== CTHT_0067980, rRNA 2'-O-methyltransferase fibrillarin in Chaetomium thermophilum [G0SGY2] ==

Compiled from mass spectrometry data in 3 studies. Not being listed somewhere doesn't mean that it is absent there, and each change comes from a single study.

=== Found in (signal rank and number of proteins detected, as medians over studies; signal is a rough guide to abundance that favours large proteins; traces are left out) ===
mycelium; rank 540 of 3700 (1 study)
cultured cells; rank 680 of 5000 (1 study)

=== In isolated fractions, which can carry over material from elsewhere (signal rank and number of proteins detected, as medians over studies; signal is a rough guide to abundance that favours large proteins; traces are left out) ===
cultured cells, high-molecular-weight SEC fractions; rank 560 of 3000 (1 study)